Rpl14-ps1 – Ribosomal protein L14 in Mus musculus

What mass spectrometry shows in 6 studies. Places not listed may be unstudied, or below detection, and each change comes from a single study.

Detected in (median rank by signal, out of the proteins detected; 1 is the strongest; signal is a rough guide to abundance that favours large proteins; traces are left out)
• hepatoma cells  #290 of 8600 (1 study)
• alveolar type 2 cells  #730 of 3700 (1 study)
• posterior presomitic mesoderm  #1300 of 7400 (1 study)
• anterior presomitic mesoderm  #1400 of 7500 (1 study)
• somites  #1800 of 7500 (1 study)
• fibroblasts  #1900 of 7900 (1 study)
• thalamus  #4300 of 8800 (1 study)

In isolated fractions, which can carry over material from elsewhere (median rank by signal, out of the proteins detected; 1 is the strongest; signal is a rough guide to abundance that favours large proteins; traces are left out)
• MH-S cells, extracellular vesicles  #380 of 4300 (1 study)